== Homo sapiens ZC3H11A (Zinc finger CCCH domain-containing protein 11A) (entries 1 to 263 of 789) ==

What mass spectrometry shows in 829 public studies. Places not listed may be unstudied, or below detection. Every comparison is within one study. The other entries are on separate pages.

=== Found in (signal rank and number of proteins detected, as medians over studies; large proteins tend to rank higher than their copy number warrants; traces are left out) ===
  Flp-In 293 cells — no. 60 of 7700 (1 study)
  endometrial organoids — no. 64 of 1100 (1 study)
  K029A cells — no. 300 of 6600 (1 study)
  colon cancer cells — no. 370 of 6100 (1 study)
  spleen — no. 280 of 3200 (1 study)
  NALM-6 cells — no. 460 of 8100 (1 study)
  Flp-In T-REx 293 cells — no. 600 of 8300 (1 study)
  T2 cells — no. 520 of 4700 (1 study)
  fibroblasts (Homo sapiens with Human betaherpesvirus 5) — no. 680 of 6900 (1 study)
  KBM-7 cells — no. 770 of 7500 (1 study)
  RC-K8 cells — no. 820 of 7800 (1 study)
  Hep3B2.1-7 cells — no. 760 of 6600 (1 study)
  embryoid bodies — no. 800 of 7200 (1 study)
  HaCaT cells (Homo sapiens with Human alphaherpesvirus 1) — no. 740 of 5800 (1 study)
  tumor — no. 770 of 6200 (1 study)
  SNU-C5 cells (Homo sapiens with Escherichia coli) — no. 950 of 9100 (1 study)
  trophectoderm-like cells — no. 950 of 8600 (1 study)
  MOLT-4 cells — no. 760 of 5600 (2 studies, 700 to 820)
  BT-20 cells — no. 920 of 8100 (1 study)
  OECM-1 cells — no. 850 of 6700 (1 study)
  SNU-C5 cells — no. 960 of 8000 (1 study)
  NBL-S cells — no. 680 of 3900 (1 study)
  SNU-423 cells — no. 910 of 6600 (1 study)
  NCI-H929 cells — no. 1100 of 8500 (1 study)
  SU.86.86 cells — no. 1000 of 7900 (1 study)
  NB1 cells — no. 1100 of 8300 (2 studies, 650 to 1500)
  1BR3-hTERT cells — no. 1100 of 7400 (1 study)
  MDA-MB-231-LM2 cells — no. 920 of 5600 (1 study)
  BeWo b30 cells — no. 780 of 4000 (1 study)
  CD34+ hematopoietic stem/progenitor cells — no. 1000 of 7000 (1 study)
  NIH:OVCAR-3 cells — no. 870 of 4900 (1 study)
  MD55A3 cells — no. 1100 of 7700 (1 study)
  MAST109 cells — no. 1200 of 8700 (1 study)
  KCNR cells — no. 1200 of 8700 (1 study)
  ERα-CALUX cells — no. 890 of 4700 (1 study)
  IGROV1 cells — no. 950 of 5200 (1 study)
  SCC13 cells — no. 870 of 4400 (1 study)
  ES-2 cells — no. 920 of 4800 (1 study)
  NLF cells — no. 810 of 3600 (1 study)
  OCI-Ly1 cells — no. 1200 of 7900 (1 study)
  JJN-3 cells — no. 1300 of 8400 (1 study)
  osteosarcoma cells — no. 1200 of 7100 (1 study)
  iPSC-derived neural cells — no. 1300 of 8300 (1 study)
  KYSE-270 cells — no. 1300 of 8300 (1 study)
  maternal-fetal contact region — no. 510 of 1200 (1 study)
  OPM-2 cells — no. 1300 of 8100 (1 study)
  SeAx cells — no. 880 of 3500 (1 study)
  testis — no. 1100 of 5700 (1 study)
  naive pluripotent stem cells — no. 990 of 4300 (1 study)
  T-ALL cells — no. 1000 of 4800 (2 studies, 900 to 1200)
  KM12 cells — no. 1100 of 5500 (2 studies, 1000 to 1200)
  SEM cells — no. 1400 of 8100 (1 study)
  TT cells — no. 1400 of 8100 (1 study)
  HEK293 Flp-In cells — no. 1400 of 8400 (1 study)
  giant cell tumor of bone cells — no. 1300 of 7000 (1 study)
  A549 cells (Homo sapiens with Simian adenovirus Y25 with Severe acute respiratory syndrome coronavirus 2) — no. 1200 of 6400 (1 study)
  Jurkat cells — no. 1200 of 5900 (18 studies, middle half 950 to 1700)
  LS180 cells — no. 1700 of 11000 (1 study)
  OCI-AML2 cells — no. 1200 of 5200 (2 studies, 950 to 1400)
  OMM2.3 cells — no. 920 of 3300 (1 study)
  Mast97 cells — no. 1500 of 8700 (1 study)
  HFFF-TERT fibroblasts (Homo sapiens with Human betaherpesvirus 5) — no. 1400 of 7000 (2 studies, 1200 to 1500)
  COR-L24 cells — no. 1500 of 8500 (1 study)
  293T cells (Homo sapiens with Severe acute respiratory syndrome coronavirus 2) — no. 1400 of 7600 (1 study)
  HMy2.C1R cells — no. 1400 of 7700 (1 study)
  prostate cancer cells — no. 1500 of 8400 (2 studies, 1400 to 1600)
  A2780 cells — no. 1400 of 7300 (3 studies, 720 to 2300)
  HSC-6 cells — no. 930 of 3200 (1 study)
  SK-N-BE(2) cells (Homo sapiens with Human alphaherpesvirus 3) — no. 1200 of 5600 (1 study)
  embryonic stem cells — no. 1400 of 7100 (6 studies, 940 to 2400)
  LM2 cells — no. 1400 of 7400 (1 study)
  B cells — no. 1200 of 4900 (2 studies, 410 to 1900)
  OVCAR-8 cells — no. 1300 of 6300 (2 studies, 1000 to 1700)
  CD4+ T cells — no. 1500 of 7700 (3 studies, 830 to 2000)
  T-REx-293 cells — no. 1400 of 7100 (2 studies, 1300 to 1500)
  N/TERT-1 keratinocytes — no. 1400 of 6900 (1 study)
  AML cells — no. 1400 of 6000 (3 studies, 1100 to 2400)
  Huh7 cells (Homo sapiens with SARS coronavirus) — no. 1400 of 6500 (1 study)
  fibroblasts (Homo sapiens with Murine respirovirus) — no. 1500 of 7300 (1 study)
  urothelial cells (Homo sapiens with BK polyomavirus) — no. 1500 of 7500 (1 study)
  LP-1 cells — no. 1600 of 8100 (1 study)
  SF188 cells — no. 930 of 2800 (1 study)
  AMO-1 cells — no. 1100 of 3900 (2 studies, 350 to 1900)
  Merkel cell carcinoma xenograft tumor (Homo sapiens with Mus musculus) — no. 1900 of 11000 (1 study)
  HAP1 cells — no. 1500 of 7200 (8 studies, middle half 840 to 2100)
  OV231 cells — no. 1500 of 7200 (1 study)
  TIG-3 cells — no. 1500 of 6700 (1 study)
  SK-MEL-28 cells — no. 1500 of 7000 (2 studies, 1400 to 1700)
  colon organoids — no. 1600 of 7500 (1 study)
  skin tumor — no. 1500 of 6500 (1 study)
  urothelial cells — no. 1600 of 7500 (1 study)
  HFFF2 cells (Homo sapiens with Human betaherpesvirus 5) — no. 1500 of 6800 (1 study)
  HEK293T cells — no. 1400 of 5500 (41 studies, middle half 1100 to 1700)
  Huh7 cells (Homo sapiens with MERS coronavirus) — no. 1600 of 6900 (1 study)
  LS1034 cells — no. 1700 of 7900 (1 study)
  Huh7 cells (Homo sapiens with Severe acute respiratory syndrome coronavirus 2) — no. 1600 of 7600 (1 study)
  KURAMOCHI cells — no. 1300 of 5100 (1 study)
  MEL202 R625G-DEG cells — no. 1700 of 7900 (1 study)
  SK-BR-3 cells — no. 1400 of 5700 (2 studies, 1200 to 1700)
  HK-2 cells (Homo sapiens with Severe acute respiratory syndrome coronavirus 2) — no. 1300 of 4300 (1 study)
  HCCLM3 cells — no. 1500 of 5800 (1 study)
  bone marrow mesenchymal stem cells — no. 1600 of 7100 (1 study)
  NCI-H1568 cells — no. 1600 of 7200 (1 study)
  THP-1 macrophages (Homo sapiens with Vaccinia virus) — no. 1600 of 7200 (1 study)
  JHOC-5 cells — no. 1600 of 6900 (2 studies, 1100 to 2100)
  SK-MEL-239 cells — no. 1300 of 4700 (1 study)
  SW480 and SW620 cells — no. 1200 of 3700 (1 study)
  KM12L4a cells — no. 1500 of 5600 (1 study)
  NCI-H660 cells — no. 1900 of 9500 (1 study)
  neural progenitor cells — no. 1700 of 7300 (3 studies, 1400 to 1900)
  SKM-1 cells — no. 1500 of 6000 (1 study)
  1321N1 cells — no. 2100 of 11000 (1 study)
  OVCAR-3 cells — no. 1900 of 8700 (2 studies, 1700 to 2000)
  THP-1 macrophages — no. 1500 of 5500 (5 studies, 1400 to 3900)
  K562 cells — no. 1600 of 6200 (20 studies, middle half 1100 to 2000)
  MFM223 and MDA-MB-231 cells — no. 1700 of 6900 (1 study)
  MDA-MB-468 cells — no. 1700 of 6700 (3 studies, 630 to 1800)
  colorectal cancer organoids — no. 1600 of 6200 (1 study)
  KMS-34 cells — no. 1400 of 4700 (1 study)
  THP-1 cells — no. 1500 of 5500 (14 studies, middle half 1300 to 1800)
  MDA-MB-435 cells — no. 930 of 2000 (1 study)
  cancer cell lines — no. 1700 of 6900 (2 studies, 1500 to 1900)
  OVSAHO cells — no. 1500 of 5000 (1 study)
  HEK293 cells — no. 1600 of 6000 (38 studies, middle half 1200 to 2000)
  PLB-985 cells — no. 1600 of 5900 (1 study)
  SUM159PT cells — no. 1600 of 6000 (4 studies, 1100 to 3000)
  CD3+ T cells — no. 1200 of 3100 (1 study)
  luminal progenitor cells — no. 1600 of 5800 (1 study)
  UT-7 cells — no. 1600 of 5900 (1 study)
  293T cells — no. 1500 of 5400 (2 studies, 1400 to 1700)
  B-ALL cells — no. 900 of 1800 (1 study)
  NT2-D1 cells — no. 1500 of 4800 (1 study)
  stratum corneum — no. 1300 of 3500 (1 study)
  RS4;11 cells — no. 1600 of 5800 (1 study)
  acute myeloid leukemia cells — no. 1400 of 4300 (1 study)
  fibroblasts — no. 1800 of 7300 (3 studies, 1600 to 2200)
  AML blasts — no. 1600 of 5800 (2 studies, 990 to 2300)
  dermal microvascular endothelial cells — no. 1800 of 6700 (2 studies, 1400 to 2100)
  SH-SY5Y cells — no. 1900 of 7500 (12 studies, middle half 1400 to 2800)
  iPSC-derived neuronal cells — no. 1900 of 7600 (1 study)
  22Rv1 cells — no. 1600 of 5100 (8 studies, middle half 920 to 1900)
  AsPC-1 cells — no. 1800 of 6700 (1 study)
  JeKo-1 cells — no. 1600 of 5500 (1 study)
  renal proximal tubular epithelial cells (Homo sapiens with BK polyomavirus) — no. 1900 of 7500 (1 study)
  EOL-1 cells — no. 1700 of 5900 (1 study)
  CD8+ CAR-T cells — no. 1700 of 6400 (1 study)
  HT-1080 cells — no. 2000 of 8500 (2 studies, 1500 to 2600)
  mesenchymal stem cells — no. 1800 of 6900 (2 studies, 1400 to 2200)
  GP2d cells — no. 1700 of 6200 (1 study)
  osteoblasts — no. 1900 of 7100 (1 study)
  OCI-AML5 cells — no. 1700 of 5900 (1 study)
  MM.1S cells — no. 1600 of 5400 (7 studies, 890 to 2600)
  H460 cells — no. 1500 of 4800 (2 studies, 1500 to 1600)
  renal proximal tubular epithelial cells — no. 1900 of 7500 (1 study)
  SNU-387 cells — no. 1800 of 6300 (2 studies, 63 to 3500)
  PEO1 cells — no. 1800 of 6300 (1 study)
  SK-MEL-2 cells — no. 1800 of 6600 (1 study)
  Ewing sarcoma xenograft tumors (Homo sapiens with Mus musculus) — no. 1700 of 5600 (1 study)
  A549-ACE2 cells — no. 1600 of 5100 (3 studies, 1500 to 2400)
  QBI-293 cells — no. 1900 of 7000 (1 study)
  SIG-M5 cells — no. 1700 of 5800 (1 study)
  HFFF-TERT fibroblasts (Homo sapiens with human cytomegalovirus) — no. 1900 of 7300 (1 study)
  A549-ACE2 cells (Homo sapiens with Severe acute respiratory syndrome coronavirus 2) — no. 1600 of 5200 (3 studies, 1500 to 2300)
  U2OS cells — no. 1800 of 6500 (14 studies, middle half 1000 to 2000)
  RCC4 cells — no. 1800 of 6300 (1 study)
  pancreatic cancer cells — no. 1800 of 6300 (3 studies, 1100 to 4300)
  SW1990 cells — no. 1900 of 7000 (1 study)
  Huh7 cells — no. 2000 of 7400 (9 studies, middle half 1700 to 2500)
  AC16 cells (Homo sapiens with Severe acute respiratory syndrome coronavirus 2) — no. 1500 of 4400 (1 study)
  gastric cancer cell lines — no. 2000 of 7500 (1 study)
  iPSC-derived cardioids — no. 1600 of 4600 (1 study)
  SCC-25 cells — no. 1300 of 3300 (1 study)
  451Lu cells — no. 1500 of 4000 (1 study)
  cultured cancer cells — no. 2100 of 8300 (1 study)
  HUVEC-CS cells — no. 1800 of 5900 (1 study)
  KG-1 cells — no. 1800 of 6000 (1 study)
  U937 cells — no. 1700 of 5400 (6 studies, 1400 to 2700)
  neural stem cells — no. 2200 of 8400 (2 studies, 1700 to 2600)
  PSN1 cells — no. 2200 of 8900 (1 study)
  SW480 cells — no. 2000 of 6900 (7 studies, 1700 to 3300)
  MIA PaCa-2 cells — no. 1800 of 6100 (8 studies, middle half 1500 to 2200)
  T24 cells — no. 1900 of 6400 (2 studies, 1700 to 2000)
  regulatory T cells — no. 1300 of 3100 (1 study)
  ovarian clear cell carcinoma cells — no. 1900 of 6100 (1 study)
  tumor pericytes — no. 1800 of 5600 (1 study)
  conventional CD4+ T cells — no. 1300 of 3000 (1 study)
  neurons — no. 1800 of 5800 (1 study)
  HD-MB03 cells — no. 1600 of 4300 (2 studies, 1200 to 2000)
  lymphoma cell lines — no. 2300 of 9100 (1 study)
  HLE-B3 cells — no. 1700 of 4600 (1 study)
  BT-474 cells — no. 1900 of 5800 (4 studies, 780 to 2100)
  HT-29 cells — no. 2100 of 7500 (5 studies, 680 to 2900)
  HEL92.1.7 cells — no. 1900 of 5800 (1 study)
  NB4 cells — no. 1900 of 6000 (1 study)
  D283 Med cells — no. 2400 of 9600 (1 study)
  Expi293F cells — no. 1400 of 3400 (1 study)
  iPSC-derived cardiac cells — no. 2100 of 6800 (1 study)
  Mono-Mac-6 cells — no. 1900 of 6000 (1 study)
  RPMI-8226 cells — no. 2000 of 6200 (2 studies, 1800 to 2100)
  PL-21 cells — no. 1900 of 5700 (1 study)
  naive T cells — no. 1800 of 5400 (1 study)
  ML-2 cells — no. 1900 of 5800 (1 study)
  MOLM-13 cells — no. 2200 of 7600 (2 studies, 2100 to 2300)
  induced neurons — no. 2100 of 6700 (4 studies, 1500 to 2800)
  Ramos cells — no. 1700 of 4500 (5 studies, 840 to 2400)
  SD-1 cells — no. 1900 of 5700 (1 study)
  double-positive cells — no. 1900 of 5800 (1 study)
  SUP-T1 cells — no. 1400 of 3100 (1 study)
  ACH-3P cells — no. 1300 of 2600 (1 study)
  RKO cells — no. 2000 of 5900 (7 studies, 1100 to 3400)
  induced pluripotent stem cells — no. 2200 of 7500 (16 studies, middle half 1600 to 3100)
  peripheral blood AML blasts — no. 1900 of 5500 (1 study)
  HaCaT cells — no. 2100 of 7100 (4 studies, 700 to 2500)
  MCF-7 cells — no. 2000 of 6400 (19 studies, middle half 1600 to 2400)
  VL-17A cells — no. 2000 of 6100 (1 study)
  neuroblastoma cells — no. 1300 of 2700 (2 studies, 1100 to 1600)
  HPB-ALL cells — no. 1500 of 3200 (1 study)
  MCF10A cells — no. 2100 of 6800 (6 studies, 760 to 2800)
  SK-MEL-147 cells — no. 2300 of 8000 (1 study)
  aortic smooth muscle cells — no. 1900 of 5300 (1 study)
  LS174T cells — no. 1800 of 4700 (2 studies)
  1411H cells — no. 1200 of 2100 (1 study)
  RD cells (Homo sapiens with Enterovirus A71) — no. 1300 of 2600 (1 study)
  lung adenocarcinoma cells — no. 2200 of 7100 (2 studies, 1300 to 3100)
  hESC-derived organoids — no. 2200 of 7200 (1 study)
  iPSC-derived neurons — no. 2100 of 6800 (4 studies, 1700 to 4600)
  peripheral blood leukemia cells — no. 2000 of 5600 (3 studies, 1800 to 2000)
  Kasumi-1 cells — no. 1800 of 4500 (3 studies, 1700 to 2000)
  KG-1a cells — no. 2000 of 6000 (1 study)
  Ishikawa cells — no. 1900 of 5400 (2 studies, 1500 to 2300)
  pancreatic neuroendocrine neoplasm — no. 2200 of 7000 (1 study)
  Calu-3 cells — no. 2300 of 7400 (2 studies, 2000 to 2600)
  Calu-3 cells (Homo sapiens with Severe acute respiratory syndrome coronavirus 2) — no. 2300 of 7400 (3 studies, 1000 to 2600)
  SK-N-BE(2) cells — no. 2100 of 6600 (2 studies, 1000 to 3200)
  P12-ICHIKAWA cells — no. 1500 of 3300 (1 study)
  HK-2 cells — no. 1800 of 4600 (2 studies, 1700 to 1900)
  BT-549 cells — no. 2000 of 5900 (4 studies, 1300 to 2900)
  iPSC-derived retinal pigment epithelium — no. 2300 of 7600 (1 study)
  stem cell-derived cerebral organoids — no. 2000 of 5600 (1 study)
  SW620 cells — no. 2200 of 6700 (4 studies, 1800 to 2600)
  bronchial epithelial cells (Homo sapiens with Severe acute respiratory syndrome-related coronavirus) — no. 2000 of 5400 (1 study)
  HPAC cells — no. 2100 of 6100 (1 study)
  A549-hACE2 cells — no. 2200 of 6700 (1 study)
  A549-hACE2 cells (Homo sapiens with Severe acute respiratory syndrome coronavirus 2) — no. 2200 of 6700 (1 study)
  kidney organoids — no. 1700 of 3800 (2 studies, 1300 to 2100)
  MM6 cells — no. 2100 of 5900 (1 study)
  HL-60 cells — no. 2100 of 5700 (3 studies, 1400 to 2500)
  SKOV3-IP1 cells — no. 2200 of 6300 (1 study)
  EA.hy926 cells — no. 2400 of 7900 (2 studies, 2100 to 2800)
  U1 cells (Homo sapiens with Human immunodeficiency virus 1) — no. 2200 of 6400 (1 study)
  AGS cells — no. 2000 of 5300 (3 studies, 1600 to 2100)
  Panc 10.05 cells — no. 2000 of 5500 (1 study)
  SET-2 cells — no. 2100 of 5900 (1 study)
  pancreas — no. 2200 of 6200 (3 studies, 1100 to 3100)
  OCI-AML3 cells — no. 1800 of 4300 (3 studies, 1200 to 2400)
  pleura — no. 2100 of 5500 (1 study)
  ABC-1 cells — no. 1600 of 3300 (1 study)
  peripheral blood leukocytes — no. 1800 of 4100 (1 study)
  ME-1 cells — no. 2100 of 5800 (1 study)
  bladder cancer cell lines — no. 2000 of 4900 (1 study)
  nasal mucosa — no. 1800 of 4000 (1 study)
  lymphoblastoid cells — no. 1700 of 3600 (2 studies, 1500 to 1900)
  RD cells — no. 2500 of 7700 (2 studies, 2200 to 2800)